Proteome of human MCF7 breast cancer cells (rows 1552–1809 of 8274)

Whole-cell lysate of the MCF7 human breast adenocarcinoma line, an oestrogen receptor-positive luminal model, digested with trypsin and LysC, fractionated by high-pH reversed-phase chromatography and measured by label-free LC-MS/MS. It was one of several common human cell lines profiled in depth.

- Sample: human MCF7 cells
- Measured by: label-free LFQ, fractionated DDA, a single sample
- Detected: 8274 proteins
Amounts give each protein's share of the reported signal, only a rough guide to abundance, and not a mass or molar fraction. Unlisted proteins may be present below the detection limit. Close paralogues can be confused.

| gene name | accession | protein | amount (ppm) |
| --- | --- | --- | --- |
| H2AX/H2AC1 | P16104 | Histone H2AX | 110 |
| CLPB | Q9H078 | Mitochondrial disaggregase | 110 |
| RUFY1 | Q96T51 | RUN and FYVE domain-containing protein 1 | 110 |
| DNAJC2 | Q99543 | DnaJ homolog subfamily C member 2 | 110 |
| TMEM214 | Q6NUQ4 | Transmembrane protein 214 | 110 |
| D7PBN3 | D7PBN3 | Epithelial splicing regulatory protein 1 | 110 |
| OCLN | Q16625 | Occludin | 110 |
| DHTKD1 | Q96HY7 | 2-oxoadipate dehydrogenase complex component E1 | 110 |
| ASCC3 | Q8N3C0 | Activating signal cointegrator 1 complex subunit 3 | 110 |
| AMPD2 | Q01433 | AMP deaminase 2 | 110 |
| TRIP12 | Q14669 | E3 ubiquitin-protein ligase TRIP12 | 110 |
| LAMP1 | P11279 | Lysosome-associated membrane glycoprotein 1 | 110 |
| INPP4B | O15327 | Inositol polyphosphate 4-phosphatase type II | 110 |
| NUP85 | Q9BW27 | Nuclear pore complex protein Nup85 | 110 |
| CC2D1A | Q6P1N0 | Coiled-coil and C2 domain-containing protein 1A | 110 |
| RFC5 | P40937 | Replication factor C subunit 5 | 110 |
| NCLN | Q969V3 | BOS complex subunit NCLN | 100 |
| UHRF1 | Q96T88 | E3 ubiquitin-protein ligase UHRF1 | 100 |
| EIF3M | Q7L2H7 | Eukaryotic translation initiation factor 3 subunit M | 100 |
| MYCBP | Q99417 | c-Myc-binding protein | 100 |
| GPT2 | Q8TD30 | Alanine aminotransferase 2 | 100 |
| SNRPF | P62306 | Small nuclear ribonucleoprotein F | 100 |
| GATAD2A | Q86YP4 | Transcriptional repressor p66-alpha | 100 |
| ATP2B1 | P20020 | Plasma membrane calcium-transporting ATPase 1 | 100 |
| PPP2R5D | Q14738 | Serine/threonine-protein phosphatase 2A 56 kDa regulatory subunit delta isoform | 100 |
| MRPS7 | Q9Y2R9 | Small ribosomal subunit protein uS7m | 100 |
| DHFR | P00374 | Dihydrofolate reductase | 100 |
| DDX47 | Q9H0S4 | Probable ATP-dependent RNA helicase DDX47 | 100 |
| GGH | Q92820 | Gamma-glutamyl hydrolase | 100 |
| SNW1 | Q13573 | SNW domain-containing protein 1 | 100 |
| RAP1GDS1 | P52306 | Rap1 GTPase-GDP dissociation stimulator 1 | 100 |
| WBP11 | Q9Y2W2 | WW domain-binding protein 11 | 100 |
| RRP1B | Q14684 | Ribosomal RNA processing protein 1 homolog B | 100 |
| ZNF326 | Q5BKZ1 | DBIRD complex subunit ZNF326 | 100 |
| TM9SF2 | Q99805 | Transmembrane 9 superfamily member 2 | 100 |
| DHX36 | Q9H2U1 | ATP-dependent DNA/RNA helicase DHX36 | 100 |
| PCYOX1 | Q9UHG3 | Prenylcysteine oxidase 1 | 100 |
| HERC4 | Q5GLZ8 | Probable E3 ubiquitin-protein ligase HERC4 | 100 |
| HECTD1 | Q9ULT8 | E3 ubiquitin-protein ligase HECTD1 | 100 |
| SLC12A2 | P55011 | Solute carrier family 12 member 2 | 100 |
| MRI1 | Q9BV20 | Methylthioribose-1-phosphate isomerase | 100 |
| THEM6 | Q8WUY1 | Protein THEM6 | 100 |
| PPAT | Q06203 | Amidophosphoribosyltransferase | 100 |
| RIF1 | Q5UIP0 | Telomere-associated protein RIF1 | 100 |
| CARM1 | Q86X55 | Histone-arginine methyltransferase CARM1 | 100 |
| MAVS | Q7Z434 | Mitochondrial antiviral-signaling protein | 100 |
| LRATD2 | Q96KN1 | Protein LRATD2 | 100 |
| GPKOW | Q92917 | G-patch domain and KOW motifs-containing protein | 100 |
| RAD21 | O60216 | Double-strand-break repair protein rad21 homolog | 100 |
| PTCD3 | Q96EY7 | Small ribosomal subunit protein mS39 | 100 |
| MMUT | P22033 | Methylmalonyl-CoA mutase, mitochondrial | 100 |
| PPP1R14B | Q96C90 | Protein phosphatase 1 regulatory subunit 14B | 100 |
| Q86U75 | Q86U75 |  | 100 |
| RALA | P11233 | Ras-related protein Ral-A | 100 |
| TRNT1 | Q96Q11 | CCA tRNA nucleotidyltransferase 1, mitochondrial | 100 |
| WDR3 | Q9UNX4 | WD repeat-containing protein 3 | 100 |
| VAT1 | Q99536 | Synaptic vesicle membrane protein VAT-1 homolog | 100 |
| DDX41 | Q9UJV9 | Probable ATP-dependent RNA helicase DDX41 | 100 |
| MRPS27 | Q92552 | Small ribosomal subunit protein mS27 | 100 |
| PRRC2A | P48634 | Protein PRRC2A | 100 |
| HCCS | P53701 | Holocytochrome c-type synthase | 100 |
| LYPLA2 | O95372 | Acyl-protein thioesterase 2 | 100 |
| IPO9 | Q96P70 | Importin-9 | 100 |
| PYM1 | Q9BRP8 | Partner of Y14 and mago | 100 |
| TCEAL4 | Q96EI5 | Transcription elongation factor A protein-like 4 | 100 |
| GNL2 | Q13823 | Nucleolar GTP-binding protein 2 | 100 |
| MRPL38 | Q96DV4 | Large ribosomal subunit protein mL38 | 100 |
| RAB35 | Q15286 | Ras-related protein Rab-35 | 100 |
| L2HGDH | Q9H9P8 | L-2-hydroxyglutarate dehydrogenase, mitochondrial | 100 |
| CROCC | Q5TZA2 | Rootletin | 100 |
| HLTF | Q14527 | Helicase-like transcription factor | 100 |
| TIAL1 | Q01085 | Nucleolysin TIAR | 100 |
| ATP6V0D1 | P61421 | V-type proton ATPase subunit d 1 | 100 |
| ZC3H15 | Q8WU90 | Zinc finger CCCH domain-containing protein 15 | 100 |
| EMC8 | O43402 | ER membrane protein complex subunit 8 | 100 |
| TARS2 | Q9BW92 | Threonine--tRNA ligase, mitochondrial | 100 |
| XPO7 | Q9UIA9 | Exportin-7 | 100 |
| SKIC8 | Q9GZS3 | Superkiller complex protein 8 | 100 |
| SELENBP1 | Q13228 | Methanethiol oxidase | 100 |
| OSBP | P22059 | Oxysterol-binding protein 1 | 100 |
| SNX3 | O60493 | Sorting nexin-3 | 100 |
| HDHD5 | Q9BXW7 | Haloacid dehalogenase-like hydrolase domain-containing 5 | 100 |
| SMCHD1 | A6NHR9 | Structural maintenance of chromosomes flexible hinge domain-containing protein 1 | 100 |
| LAMTOR5 | O43504 | Ragulator complex protein LAMTOR5 | 100 |
| CLPTM1 | O96005 | Putative lipid scramblase CLPTM1 | 100 |
| ZNF638 | Q14966 | Zinc finger protein 638 | 100 |
| MRTO4 | Q9UKD2 | mRNA turnover protein 4 homolog | 99 |
| ZMPSTE24 | O75844 | CAAX prenyl protease 1 homolog | 99 |
| L1RE1 | Q9UN81 | LINE-1 retrotransposable element ORF1 protein | 99 |
| RHOT2 | Q8IXI1 | Mitochondrial Rho GTPase 2 | 99 |
| NUP160 | Q12769 | Nuclear pore complex protein Nup160 | 99 |
| HSDL2 | Q6YN16 | Hydroxysteroid dehydrogenase-like protein 2 | 99 |
| GPS1 | Q13098 | COP9 signalosome complex subunit 1 | 99 |
| PSMD14 | O00487 | 26S proteasome non-ATPase regulatory subunit 14 | 99 |
| KRR1 | Q13601 | KRR1 small subunit processome component homolog | 99 |
| DYNC1LI2 | O43237 | Cytoplasmic dynein 1 light intermediate chain 2 | 99 |
| PLOD2 | O00469 | Procollagen-lysine,2-oxoglutarate 5-dioxygenase 2 | 99 |
| THOC2 | Q8NI27 | THO complex subunit 2 | 99 |
| MRPS23 | Q9Y3D9 | Small ribosomal subunit protein mS23 | 98 |
| LAS1L | Q9Y4W2 | Ribosomal biogenesis protein LAS1L | 98 |
| NOC2L | Q9Y3T9 | Nucleolar complex protein 2 homolog | 98 |
| CSTF2 | P33240 | Cleavage stimulation factor subunit 2 | 98 |
| B4DXB9 | B4DXB9 | Serine--tRNA ligase, mitochondrial | 98 |
| SNX27 | Q96L92 | Sorting nexin-27 | 98 |
| VPS4B | O75351 | Vacuolar protein sorting-associated protein 4B | 98 |
| ARHGEF1 | Q92888 | Rho guanine nucleotide exchange factor 1 | 98 |
| SRP14 | P37108 | Signal recognition particle 14 kDa protein | 98 |
| SPTSSB | Q8NFR3 | Serine palmitoyltransferase small subunit B | 98 |
| NOP16 | Q9Y3C1 | Nucleolar protein 16 | 97 |
| ELAC2 | Q9BQ52 | Zinc phosphodiesterase ELAC protein 2 | 97 |
| DHX29 | Q7Z478 | ATP-dependent RNA helicase DHX29 | 97 |
| SEPHS1 | P49903 | Selenide, water dikinase 1 | 97 |
| UCHL5 | Q9Y5K5 | Ubiquitin carboxyl-terminal hydrolase isozyme L5 | 97 |
| SPCS1 | Q9Y6A9 | Signal peptidase complex subunit 1 | 97 |
| DDX20 | Q9UHI6 | Probable ATP-dependent RNA helicase DDX20 | 97 |
| RNPEPL1 | Q9HAU8 | Aminopeptidase RNPEPL1 | 97 |
| NIFK | Q9BYG3 | MKI67 FHA domain-interacting nucleolar phosphoprotein | 97 |
| TXNDC12 | O95881 | Thioredoxin domain-containing protein 12 | 97 |
| MYO5C | Q9NQX4 | Unconventional myosin-Vc | 97 |
| WDR36 | Q8NI36 | WD repeat-containing protein 36 | 97 |
| GNPNAT1 | Q96EK6 | Glucosamine 6-phosphate N-acetyltransferase | 97 |
| CNN2 | Q99439 | Calponin-2 | 97 |
| DNAAF5 | Q86Y56 | Dynein axonemal assembly factor 5 | 97 |
| ARFGAP2 | Q8N6H7 | ADP-ribosylation factor GTPase-activating protein 2 | 96 |
| GBE1 | Q04446 | 1,4-alpha-glucan-branching enzyme | 96 |
| RABGGTA | Q92696 | Geranylgeranyl transferase type-2 subunit alpha | 96 |
| NOP14 | P78316 | Nucleolar protein 14 | 96 |
| EIF1AX | P47813 | Eukaryotic translation initiation factor 1A, X-chromosomal | 96 |
| VRK1 | Q99986 | Serine/threonine-protein kinase VRK1 | 96 |
| SDF4 | Q9BRK5 | 45 kDa calcium-binding protein | 96 |
| CPSF2 | Q9P2I0 | Cleavage and polyadenylation specificity factor subunit 2 | 96 |
| MCMBP | Q9BTE3 | Mini-chromosome maintenance complex-binding protein | 96 |
| GTF3C5 | Q9Y5Q8 | General transcription factor 3C polypeptide 5 | 96 |
| TOMM22 | Q9NS69 | Mitochondrial import receptor subunit TOM22 homolog | 96 |
| IRS1 | P35568 | Insulin receptor substrate 1 | 96 |
| FKBP15 | Q5T1M5 | FK506-binding protein 15 | 95 |
| ACBD3 | Q9H3P7 | Golgi resident protein GCP60 | 95 |
| WDR5 | P61964 | WD repeat-containing protein 5 | 95 |
| AP2M1 | Q96CW1 | AP-2 complex subunit mu | 95 |
| LAMP2 | P13473 | Lysosome-associated membrane glycoprotein 2 | 95 |
| GEMIN4 | Q8WUM5 | Gem (Nuclear organelle) associated protein 4 | 95 |
| CAB39 | Q9Y376 | Calcium-binding protein 39 | 95 |
| ABHD14B | Q96IU4 | Putative protein-lysine deacylase ABHD14B | 95 |
| NDUFA13 | Q9P0J0 | NADH dehydrogenase [ubiquinone] 1 alpha subcomplex subunit 13 | 95 |
| CPOX | P36551 | Oxygen-dependent coproporphyrinogen-III oxidase, mitochondrial | 95 |
| EPB41L2 | O43491 | Band 4.1-like protein 2 | 95 |
| CDK11A | Q9UQ88 | Cyclin-dependent kinase 11A | 95 |
| NUP107 | P57740 | Nuclear pore complex protein Nup107 | 95 |
| RNF20 | Q5VTR2 | E3 ubiquitin-protein ligase BRE1A | 95 |
| PAWR | Q96IZ0 | PRKC apoptosis WT1 regulator protein | 95 |
| FTH1 | P02794 | Ferritin heavy chain | 95 |
| PDCD6 | O75340 | Programmed cell death protein 6 | 95 |
| POFUT1 | Q9H488 | GDP-fucose protein O-fucosyltransferase 1 | 94 |
| GOLGA4 | Q13439 | Golgin subfamily A member 4 | 94 |
| NMT1 | P30419 | Glycylpeptide N-tetradecanoyltransferase 1 | 94 |
| RNF40 | O75150 | E3 ubiquitin-protein ligase BRE1B | 94 |
| RHEB | Q15382 | GTP-binding protein Rheb | 94 |
| LAMTOR1 | Q6IAA8 | Ragulator complex protein LAMTOR1 | 94 |
| ITPA | Q9BY32 | Inosine triphosphate pyrophosphatase | 94 |
| BAIAP2L1 | Q9UHR4 | BAR/IMD domain-containing adapter protein 2-like 1 | 94 |
| EBP | Q15125 | 3-beta-hydroxysteroid-Delta(8),Delta(7)-isomerase | 94 |
| GTF3C4 | Q9UKN8 | General transcription factor 3C polypeptide 4 | 94 |
| ABCF3 | Q9NUQ8 | ATP-binding cassette sub-family F member 3 | 94 |
| TIMM9 | Q9Y5J7 | Mitochondrial import inner membrane translocase subunit Tim9 | 94 |
| IFITM3 | Q01628 | Interferon-induced transmembrane protein 3 | 94 |
| ATP6V1C1 | P21283 | V-type proton ATPase subunit C 1 | 94 |
| PTPN23 | Q9H3S7 | Tyrosine-protein phosphatase non-receptor type 23 | 94 |
| TMED2 | Q15363 | Transmembrane emp24 domain-containing protein 2 | 93 |
| MYDGF | Q969H8 | Myeloid-derived growth factor | 93 |
| CDC73 | Q6P1J9 | Parafibromin | 93 |
| RTTN | Q86VV8 | Rotatin | 93 |
| UQCRH/UQCRHL | P07919 | Cytochrome b-c1 complex subunit 6, mitochondrial | 93 |
| GPHN | Q9NQX3 | Gephyrin | 93 |
| AGO2 | Q9UKV8 | Protein argonaute-2 | 93 |
| EHD4 | Q9H223 | EH domain-containing protein 4 | 93 |
| UBE4A | Q14139 | Ubiquitin conjugation factor E4 A | 93 |
| NELFB | Q8WX92 | Negative elongation factor B | 93 |
| AHCTF1 | Q8WYP5 | Protein ELYS | 93 |
| SMARCD2 | Q92925 | SWI/SNF-related matrix-associated actin-dependent regulator of chromatin subfamily D member 2 | 93 |
| PAFAH1B1 | P43034 | Platelet-activating factor acetylhydrolase IB subunit beta | 93 |
| ATP2A3 | Q93084 | Sarcoplasmic/endoplasmic reticulum calcium ATPase 3 | 93 |
| ANKHD1 | Q8IWZ3 | Ankyrin repeat and KH domain-containing protein 1 | 92 |
| NDUFB10 | O96000 | NADH dehydrogenase [ubiquinone] 1 beta subcomplex subunit 10 | 92 |
| PRKACB | P22694 | cAMP-dependent protein kinase catalytic subunit beta | 92 |
| MPHOSPH10 | O00566 | U3 small nucleolar ribonucleoprotein protein MPP10 | 92 |
| COPZ1 | P61923 | Coatomer subunit zeta-1 | 92 |
| PAPOLA | P51003 | Poly(A) polymerase alpha | 92 |
| TEX10 | Q9NXF1 | Testis-expressed protein 10 | 92 |
| LIG3 | P49916 | DNA ligase 3 | 92 |
| NTMT1 | Q9BV86 | N-terminal Xaa-Pro-Lys N-methyltransferase 1 | 91 |
| RDH11 | Q8TC12 | Retinol dehydrogenase 11 | 91 |
| DCAF7 | P61962 | DDB1- and CUL4-associated factor 7 | 91 |
| EMC2 | Q15006 | ER membrane protein complex subunit 2 | 91 |
| RABGAP1 | Q9Y3P9 | Rab GTPase-activating protein 1 | 91 |
| MOB1A | Q9H8S9 | MOB kinase activator 1A | 91 |
| RPS10 | P46783 | Small ribosomal subunit protein eS10 | 91 |
| SFXN3 | Q9BWM7 | Sideroflexin-3 | 91 |
| DERL1 | Q9BUN8 | Derlin-1 | 91 |
| ALDH16A1 | Q8IZ83 | Aldehyde dehydrogenase family 16 member A1 | 91 |
| ZFR | Q96KR1 | Zinc finger RNA-binding protein | 90 |
| SUCLA2 | B7ZAF6 | Succinyl-CoA ligase subunit beta | 90 |
| PRPF31 | Q8WWY3 | U4/U6 small nuclear ribonucleoprotein Prp31 | 90 |
| AACS | Q86V21 | Acetoacetyl-CoA synthetase | 90 |
| DAP3 | P51398 | Small ribosomal subunit protein mS29 | 90 |
| SRSF5 | Q13243 | Serine/arginine-rich splicing factor 5 | 90 |
| LNPEP | Q9UIQ6 | Leucyl-cystinyl aminopeptidase | 90 |
| SUMO1 | P63165 | Small ubiquitin-related modifier 1 | 90 |
| ALDH4A1 | P30038 | Delta-1-pyrroline-5-carboxylate dehydrogenase, mitochondrial | 90 |
| BPNT1 | O95861 | 3'(2'),5'-bisphosphate nucleotidase 1 | 90 |
| ATP5ME | P56385 | ATP synthase F(0) complex subunit e, mitochondrial | 90 |
| EEF1E1 | O43324 | Eukaryotic translation elongation factor 1 epsilon-1 | 90 |
| MYO1D | O94832 | Unconventional myosin-Id | 90 |
| TCEA1 | P23193 | Transcription elongation factor A protein 1 | 90 |
| EPHX1 | P07099 | Epoxide hydrolase 1 | 90 |
| PPM1A | P35813 | Protein phosphatase 1A | 90 |
| A0A384MTJ7 | A0A384MTJ7 | aldehyde dehydrogenase (NAD(+)) | 90 |
| TPM2 | Q5TCU3 | Tropomyosin 2 | 90 |
| OK/KNS-cl.6 | Q8NI62 | Ribosomal protein S2 | 89 |
| RAB13 | P51153 | Ras-related protein Rab-13 | 89 |
| UQCR10 | Q9UDW1 | Cytochrome b-c1 complex subunit 9 | 89 |
| TIMM50 | Q3ZCQ8 | Mitochondrial import inner membrane translocase subunit TIM50 | 89 |
| KRT9 | P35527 | Keratin, type I cytoskeletal 9 | 89 |
| STXBP2 | Q15833 | Syntaxin-binding protein 2 | 89 |
| PLPBP | O94903 | Pyridoxal phosphate homeostasis protein | 89 |
| HNRNPLL | Q8WVV9 | Heterogeneous nuclear ribonucleoprotein L-like | 89 |
| SIN3A | Q96ST3 | Paired amphipathic helix protein Sin3a | 89 |
| AFG2A | Q8NB90 | ATPase family gene 2 protein homolog A | 89 |
| MIA3 | Q5JRA6 | Transport and Golgi organization protein 1 homolog | 89 |
| PGM1 | P36871 | Phosphoglucomutase-1 | 89 |
| BLMH | Q13867 | Bleomycin hydrolase | 89 |
| STAG2 | Q8N3U4 | Cohesin subunit SA-2 | 88 |
| EIF4EBP1 | Q13541 | Eukaryotic translation initiation factor 4E-binding protein 1 | 88 |
| SUN1 | O94901 | SUN domain-containing protein 1 | 88 |
| NRBP1 | Q9UHY1 | Nuclear receptor-binding protein | 88 |
| BCCIP | Q9P287 | BRCA2 and CDKN1A-interacting protein | 88 |
| RHOG | P84095 | Rho-related GTP-binding protein RhoG | 88 |
| MMS19 | Q96T76 | MMS19 nucleotide excision repair protein homolog | 88 |
| IK | Q13123 | Protein Red | 88 |
| INTS3 | Q68E01 | Integrator complex subunit 3 | 88 |
| MVP | Q14764 | Major vault protein | 88 |
| GTF2F2 | P13984 | General transcription factor IIF subunit 2 | 88 |
| RBM27 | Q9P2N5 | RNA-binding protein 27 | 87 |
| PTGES2 | Q9H7Z7 | Prostaglandin E synthase 2 | 87 |
| USP8 | P40818 | Ubiquitin carboxyl-terminal hydrolase 8 | 87 |
| NUP62 | P37198 | Nuclear pore glycoprotein p62 | 87 |
| IST1 | P53990 | IST1 homolog | 87 |
| KIF2A | O00139 | Kinesin-like protein KIF2A | 87 |
| STT3B | Q8TCJ2 | Dolichyl-diphosphooligosaccharide--protein glycosyltransferase subunit STT3B | 87 |
| ROCK2 | O75116 | Rho-associated protein kinase 2 | 87 |
| BYSL | Q13895 | Bystin | 87 |
| CCDC22 | O60826 | Coiled-coil domain-containing protein 22 | 87 |
| CELF1 | Q92879 | CUGBP Elav-like family member 1 | 87 |
| TRRAP | F2Z2U4 | Transformation/transcription domain associated protein | 86 |
| CTNNBL1 | Q8WYA6 | Beta-catenin-like protein 1 | 86 |
| B4DL80 | B4DL80 | Cell division cycle protein 27 homolog | 86 |
| SMU1 | Q2TAY7 | WD40 repeat-containing protein SMU1 | 86 |
| COPS5 | Q92905 | COP9 signalosome complex subunit 5 | 86 |
| BCAT2 | O15382 | Branched-chain-amino-acid aminotransferase, mitochondrial | 86 |